**Enterodiol**

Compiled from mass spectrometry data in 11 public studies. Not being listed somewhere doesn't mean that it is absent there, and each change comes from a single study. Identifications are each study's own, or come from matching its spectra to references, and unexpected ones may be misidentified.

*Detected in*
feces (Mus musculus) — 4 studies
feces (Homo sapiens) — 2 studies
cecal contents (Mus musculus) — 2 studies
urine (Homo sapiens) — 1 study
hepatic portal vein serum (Macaca fascicularis) — 1 study
colon mucosa (Mus musculus) — 1 study
stomach contents (Mus musculus) — 1 study
colon contents (Mus musculus) — 1 study
cerebral cortex (Rattus norvegicus) — 1 study

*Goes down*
luminal contents of the cecum of C57BL/6 mice; amoxicillin vs vehicle: 5× (n=6)
luminal contents of the colon of C57BL/6 mice; amoxicillin vs vehicle: 9× (n=5)